# Cathepsin D (ctsd), Xenopus tropicalis [A0A6I8QD21]

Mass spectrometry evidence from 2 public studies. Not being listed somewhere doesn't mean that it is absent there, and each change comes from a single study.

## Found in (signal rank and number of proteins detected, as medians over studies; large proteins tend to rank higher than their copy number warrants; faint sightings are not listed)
embryo | #240 of 1900 (1 study)
toe tip with claw | #930 of 2100 (1 study)
back skin | #930 of 2100 (1 study)
toe tip | #1200 of 2300 (1 study)

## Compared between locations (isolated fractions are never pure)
clawless outer toe tips vs back skin [Xenopus tropicalis]: 1.8x lower (n=3)